Title: VASN Vasorin in Homo sapiens (entries 1 to 199 of 399)

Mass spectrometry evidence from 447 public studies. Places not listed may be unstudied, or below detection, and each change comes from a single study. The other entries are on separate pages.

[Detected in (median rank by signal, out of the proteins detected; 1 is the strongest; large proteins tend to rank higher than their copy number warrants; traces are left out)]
  urine  rank 56 of 700 (16 studies, middle half 34 to 80)
  amniotic fluid  rank 200 of 1700 (2 studies, 150 to 240)
  IVF culture medium  rank 48 of 88 (1 study)
  osteoblasts  rank 630 of 7100 (1 study)
  aqueous humor  rank 210 of 740 (6 studies, 180 to 270)
  HCA2 fibroblasts  rank 350 of 2000 (1 study)
  surgical drain fluid  rank 380 of 1700 (1 study)
  adipose-derived stem cells  rank 560 of 3100 (1 study)
  blood plasma  rank 230 of 510 (25 studies, middle half 220 to 260)
  Tig120 fibroblasts  rank 630 of 3500 (1 study)
  dermal fibroblasts  rank 840 of 5300 (10 studies, middle half 730 to 1400)
  follicular fluid  rank 360 of 980 (1 study)
  vitreous humor  rank 290 of 600 (4 studies, 170 to 380)
  bone marrow mesenchymal progenitor cells  rank 690 of 3500 (1 study)
  cerebrospinal fluid  rank 340 of 820 (24 studies, middle half 290 to 400)
  inner annulus fibrosus  rank 380 of 970 (1 study)
  nucleus pulposus  rank 350 of 830 (1 study)
  skin fibroblasts  rank 780 of 4100 (9 studies, middle half 520 to 980)
  IMR-90 cells  rank 1100 of 7500 (1 study)
  synovial fluid  rank 290 of 490 (1 study)
  blood serum  rank 280 of 450 (11 studies, middle half 200 to 300)
  NP/inner annulus fibrosus  rank 430 of 990 (1 study)
  hTERT-BJ-5ta fibroblasts  rank 670 of 2300 (1 study)
  choroid plexus organoids  rank 1100 of 6300 (1 study)
  synovial fibroblasts  rank 920 of 4100 (2 studies, 850 to 1000)
  bronchoalveolar lavage fluid  rank 660 of 2000 (1 study)
  pancreatic β-like cell spheroids  rank 730 of 2400 (1 study)
  mesangial cells  rank 1200 of 6800 (1 study)
  cardiac microtissues  rank 820 of 2800 (1 study)
  soleus muscle  rank 1200 of 5800 (1 study)
  drain fluid  rank 640 of 1500 (1 study)
  dermal interstitial fluid  rank 630 of 1300 (1 study)
  BJ-5ta cells  rank 1400 of 6400 (1 study)
  dental pulp stem cells  rank 1200 of 4400 (1 study)
  bone marrow mesenchymal stromal cells  rank 1200 of 4800 (2 studies, 480 to 2000)
  outer annulus fibrosus  rank 710 of 1500 (1 study)
  wound fluid  rank 500 of 750 (1 study)
  glomeruli  rank 1200 of 4000 (2 studies, 840 to 1500)
  dental pulp  rank 560 of 870 (1 study)
  amnion  rank 930 of 2100 (1 study)
  foreskin fibroblasts  rank 1400 of 4900 (2 studies)
  SaOS-2 cells  rank 1500 of 5400 (2 studies, 1300 to 1800)
  brown adipocytes  rank 1200 of 3100 (1 study)
  HFF-1 cells (Homo sapiens with Monkeypox virus)  rank 1200 of 3000 (1 study)
  NCI-H1650 cells  rank 1300 of 3300 (1 study)
  adrenal gland  rank 1600 of 5600 (2 studies, 1000 to 2200)
  bile  rank 990 of 2000 (2 studies, 880 to 1100)
  H226 cells  rank 1200 of 3100 (1 study)
  1BR3-hTERT cells  rank 1900 of 7400 (1 study)
  SNU-423 cells  rank 1900 of 6600 (1 study)
  HFF-1 cells  rank 1600 of 4700 (4 studies, 1100 to 1800)
  SGBS preadipocytes  rank 1200 of 2600 (1 study)
  Ishikawa cells  rank 1900 of 6800 (1 study)
  fibroblasts  rank 1800 of 5700 (6 studies, 750 to 2900)
  gingival fibroblasts (Homo sapiens with Human alphaherpesvirus 1)  rank 1700 of 5200 (1 study)
  HFF-1 cells (Homo sapiens with Human betaherpesvirus 5)  rank 1700 of 5100 (1 study)
  Hep3B2.1-7 cells  rank 2000 of 6600 (1 study)
  skin  rank 1700 of 4500 (4 studies, 1200 to 2300)
  KURAMOCHI cells  rank 1800 of 5100 (1 study)
  cancer-associated fibroblasts  rank 2000 of 6400 (1 study)
  lentoid bodies  rank 2400 of 8700 (1 study)
  aortic valve  rank 1600 of 3800 (1 study)
  glomerulus  rank 1100 of 1900 (3 studies, 980 to 1700)
  anus  rank 1300 of 2600 (1 study)
  cultured adipocytes  rank 2100 of 6000 (1 study)
  coronary artery smooth muscle cells  rank 1600 of 3600 (2 studies, 1600 to 1700)
  hepatic stellate cells  rank 2200 of 6400 (1 study)
  iPSC-derived midbrain progenitor cells  rank 2200 of 6700 (1 study)
  bone marrow stromal stem cells  rank 1700 of 3700 (1 study)
  uterine fluid  rank 1400 of 2400 (1 study)
  mural thrombus  rank 1200 of 1700 (1 study)
  breast  rank 2400 of 7300 (1 study)
  nasal mucosa  rank 1800 of 4000 (1 study)
  MRC-5 cells  rank 2200 of 5900 (1 study)
  aortic smooth muscle cells  rank 2100 of 5300 (1 study)
  glioblastoma cells  rank 2400 of 6800 (4 studies, 1900 to 4400)
  SNU-387 cells  rank 2400 of 6300 (2 studies, 1800 to 2900)
  SCC13 cells  rank 2000 of 4400 (1 study)
  fibroblasts (Homo sapiens with Murine respirovirus)  rank 2600 of 7300 (1 study)
  bone marrow mesenchymal stem cells  rank 1900 of 4000 (3 studies, 860 to 2100)
  HFFF-TERT fibroblasts  rank 2500 of 6900 (2 studies, 2400 to 2700)
  placenta  rank 1500 of 2500 (1 study)
  kidney  rank 2500 of 6400 (1 study)
  kidney tubules  rank 2200 of 5000 (1 study)
  AC16 cells (Homo sapiens with Severe acute respiratory syndrome coronavirus 2)  rank 2100 of 4400 (1 study)
  proximal tubular epithelial cells  rank 2500 of 6400 (1 study)
  LX-2 cells  rank 2700 of 7300 (2 studies, 2500 to 3000)
  hTERT RPE-1 cells  rank 2800 of 7800 (2 studies, 1600 to 4100)
  N/TERT-1 keratinocytes  rank 2700 of 6900 (1 study)
  hepatocytes  rank 2100 of 4100 (1 study)
  HepG2 cells  rank 2800 of 7400 (14 studies, middle half 2500 to 3600)
  infrarenal aorta  rank 1600 of 2300 (1 study)
  carotid atherosclerotic plaque  rank 2300 of 4400 (1 study)
  Hs 578T cells  rank 2600 of 5800 (1 study)
  RERF-LC-KJ cells  rank 1900 of 3300 (1 study)
  WPMY-1 cells  rank 1900 of 3100 (1 study)
  iPSC-derived myoblasts  rank 2600 of 5700 (1 study)
  olfactory neuroepithelial cells  rank 1900 of 2900 (1 study)
  stratum corneum  rank 2100 of 3500 (1 study)
  bile duct  rank 2400 of 4600 (1 study)
  thoracic aorta  rank 2900 of 6800 (1 study)
  iPSC-derived astrocytes  rank 2900 of 6800 (4 studies, 2300 to 4900)
  22Rv1 cells  rank 2500 of 5000 (2 studies, 2200 to 2800)
  MRC-5 cells (Homo sapiens with Simian adenovirus Y25 with Severe acute respiratory syndrome coronavirus 2)  rank 2700 of 5900 (1 study)
  iPSC-derived retinal pigment epithelium  rank 3100 of 7600 (1 study)
  subcutaneous adipose tissue  rank 2500 of 4800 (2 studies, 2200 to 2700)
  kidney cortex  rank 2800 of 6200 (1 study)
  ARPE-19 cells  rank 3300 of 8300 (1 study)
  cardiac fibroblasts  rank 2000 of 3200 (2 studies, 1500 to 2600)
  skeletal muscle myotubes  rank 2100 of 3400 (2 studies, 1900 to 2300)
  kidney organoids  rank 2100 of 3400 (1 study)
  HFFF-TERT fibroblasts (Homo sapiens with Vaccinia virus)  rank 3100 of 6900 (2 studies, 3000 to 3100)
  articular chondrocytes  rank 3100 of 7200 (1 study)
  osteosarcoma cells  rank 3100 of 7100 (1 study)
  mesenchymal stem cells  rank 3000 of 6300 (3 studies, 2300 to 3800)
  HMC3 cells  rank 3400 of 8100 (2 studies, 2400 to 4300)
  melanoma  rank 3200 of 7300 (1 study)
  giant cell tumor of bone cells  rank 3200 of 7000 (1 study)
  perirhinal cortex  rank 2700 of 4900 (1 study)
  head and neck squamous cell carcinoma tumor  rank 3700 of 9200 (1 study)
  valve interstitial cells  rank 3400 of 7600 (1 study)
  liver  rank 3000 of 6000 (4 studies, 2600 to 4100)
  HFFF-TERT fibroblasts (Homo sapiens with human cytomegalovirus)  rank 3400 of 7300 (1 study)
  Huh7 cells (Homo sapiens with SARS coronavirus)  rank 3200 of 6500 (1 study)
  lung  rank 3800 of 8800 (3 studies, 3100 to 5700)
  synovial membrane  rank 3400 of 7000 (1 study)
  colon  rank 2800 of 4800 (1 study)
  DKFZ-BT66 cells  rank 3100 of 5700 (1 study)
  kidney tubulointerstitium  rank 3500 of 6800 (1 study)
  VL-17A cells  rank 3400 of 6100 (1 study)
  midbrain organoids  rank 3400 of 6300 (1 study)
  SK-N-BE(2) cells  rank 3600 of 6800 (2 studies, 3400 to 3900)
  white matter  rank 3200 of 5200 (2 studies, 2500 to 3900)
  OECM-1 cells  rank 3700 of 6700 (1 study)
  hESC-derived organoids  rank 3800 of 7200 (1 study)
  retinal pigment epithelium  rank 3800 of 7100 (1 study)
  HFFF2 cells  rank 3700 of 6700 (1 study)
  iPSC-derived macrophages  rank 4400 of 9100 (1 study)
  A549 cells  rank 4200 of 8000 (3 studies, 4100 to 5800)
  pleura  rank 3500 of 5500 (1 study)
  1321N1 cells  rank 4900 of 11000 (1 study)
  MD55A3 cells  rank 4100 of 7700 (1 study)
  granulosa cells  rank 3200 of 4600 (1 study)
  metastatic pancreatic ductal adenocarcinoma tumor  rank 4000 of 7000 (1 study)
  ovarian tumor  rank 4300 of 8100 (2 studies, 3700 to 4900)
  MCF-7 cells  rank 4000 of 7200 (7 studies, 2400 to 4900)
  cholangiocytes  rank 4100 of 7500 (1 study)
  Calu-3 cells (Homo sapiens with Severe acute respiratory syndrome coronavirus 2)  rank 4200 of 7400 (1 study)
  U2OS cells  rank 4500 of 8300 (2 studies, 3800 to 5200)
  BT-20 cells  rank 4400 of 8100 (1 study)
  MCF7 and T47D cells  rank 4200 of 7400 (1 study)
  embryoid bodies  rank 4800 of 9000 (1 study)
  embryonic stem cells  rank 4900 of 9000 (1 study)
  LNCaP cells  rank 4900 of 8800 (1 study)
  liver metastasis  rank 4400 of 7000 (1 study)
  iPSC-derived cardiomyocytes  rank 5600 of 11000 (1 study)
  OVCAR-3 cells  rank 5000 of 8700 (2 studies, 4900 to 5100)
  induced pluripotent stem cells  rank 4800 of 8000 (2 studies, 4100 to 5500)
  pericytes (Homo sapiens with Severe acute respiratory syndrome coronavirus 2)  rank 4300 of 6500 (1 study)
  fibroblasts (Homo sapiens with Human betaherpesvirus 5)  rank 4500 of 6900 (1 study)
  pericytes  rank 4400 of 6500 (1 study)
  mammary xenograft tumor (Homo sapiens with Mus musculus)  rank 4900 of 8100 (1 study)
  TIG-3 cells  rank 4500 of 6700 (1 study)
  Huh7 cells (Homo sapiens with MERS coronavirus)  rank 4700 of 6900 (1 study)
  pericytes (Homo sapiens with Human immunodeficiency virus 1 with Severe acute respiratory syndrome coronavirus 2)  rank 4500 of 6500 (1 study)
  SH-SY5Y cells  rank 4800 of 7100 (3 studies, 3900 to 6600)
  NCI-H1568 cells  rank 4800 of 7200 (1 study)
  BT-549 cells  rank 5000 of 7500 (1 study)
  kidney tubular epithelial cells  rank 5600 of 9200 (1 study)
  colorectal tumor  rank 5900 of 10000 (1 study)
  SW620 cells  rank 5000 of 7200 (1 study)
  Huh7 cells  rank 5300 of 8200 (5 studies, 4300 to 5800)
  prefrontal cortex  rank 5900 of 8500 (1 study)
  MDA-MB-231 cells  rank 6400 of 9400 (1 study)

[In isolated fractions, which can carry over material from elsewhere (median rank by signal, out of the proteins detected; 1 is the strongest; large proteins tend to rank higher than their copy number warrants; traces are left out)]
  HCT116 cells, extracellular vesicles  rank 12 of 630 (1 study)
  pancreatic stellate cells, cell surface  rank 25 of 1800 (1 study)
  urine, extracellular vesicles  rank 25 of 1100 (9 studies, middle half 14 to 100)
  HFFF-TERT fibroblasts, cell surface  rank 32 of 1900 (2 studies, 25 to 40)
  hBMSC-TERT cells, culture medium  rank 20 of 180 (1 study)
  WI-26 fibroblasts, culture medium  rank 82 of 2000 (1 study)
  PANC-1 cells, cell surface  rank 89 of 1400 (1 study)
  bone marrow mesenchymal stromal cells, culture medium  rank 110 of 1900 (1 study)
  mesenchymal stromal cells, extracellular vesicles  rank 120 of 2200 (1 study)
  dental pulp stem cells, culture medium  rank 120 of 2300 (1 study)
  adipose-derived mesenchymal stem cells, culture medium  rank 45 of 270 (1 study)
  dermal fibroblasts, culture medium  rank 130 of 1500 (2 studies, 110 to 140)
  HF-TERT fibroblasts, cell surface (Homo sapiens with human cytomegalovirus)  rank 140 of 1700 (1 study)
  stem cells from human exfoliated deciduous teeth, culture medium  rank 170 of 2100 (1 study)
  amniotic fluid, depleted of abundant proteins (Homo sapiens with Human cytomegalovirus)  rank 120 of 960 (1 study)
  ASC52telo cells, extracellular vesicles  rank 240 of 3700 (1 study)
  endometrial stromal cells, culture medium  rank 100 of 620 (1 study)
  adipose-derived stem cells, culture medium  rank 120 of 700 (1 study)
  H1975 cells, culture medium  rank 120 of 640 (1 study)
  aqueous humor, depleted of abundant proteins  rank 120 of 530 (1 study)
  blood serum, depleted of abundant proteins  rank 150 of 800 (6 studies, 71 to 300)
  adipose-derived mesenchymal stromal cells, culture medium  rank 160 of 880 (3 studies, 98 to 170)
  SW480 cells, culture medium  rank 340 of 3700 (2 studies, 200 to 480)
  blood plasma, depleted of abundant proteins  rank 170 of 860 (16 studies, middle half 110 to 220)
  glioblastoma cells, culture medium  rank 290 of 2400 (1 study)